## Lissencephaly-1 homolog B (pafah1b1b) in Danio rerio

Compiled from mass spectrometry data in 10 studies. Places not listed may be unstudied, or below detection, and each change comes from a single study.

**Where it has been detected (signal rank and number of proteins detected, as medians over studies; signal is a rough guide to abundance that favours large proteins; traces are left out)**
- atrium — rank 720 of 5300 (1 study)
- retina — rank 390 of 1300 (1 study)
- ventricle — rank 760 of 5000 (1 study)
- brain — rank 330 of 800 (1 study)
- liver — rank 1300 of 5200 (1 study)
- eye — rank 1100 of 2700 (1 study)
- larva — rank 2300 of 6000 (1 study)
- embryo — rank 2500 of 5700 (2 studies, 1100 to 3800)
- larval trunk — rank 2600 of 5700 (1 study)
- sperm — rank 3300 of 4700 (1 study)